**aspm-1, Calponin-homology (CH) domain-containing protein in Caenorhabditis elegans [O17666]**

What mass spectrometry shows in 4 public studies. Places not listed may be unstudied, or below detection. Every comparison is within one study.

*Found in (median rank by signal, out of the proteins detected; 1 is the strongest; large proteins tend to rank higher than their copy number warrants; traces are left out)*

• young adult | #3300 of 4900 (1 study)
• whole animal | #3900 of 6000 (1 study)

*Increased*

• day 6 vs day 0, wild type — insoluble protein aggregates from Caenorhabditis elegans — 2.5-fold (n=3)
• cisplatin (300 ug/ml, 6 h) vs untreated, in sek-1 mutants — 1-day-old adult Caenorhabditis elegans sek-1 mutant worms — 1.4-fold (n=4)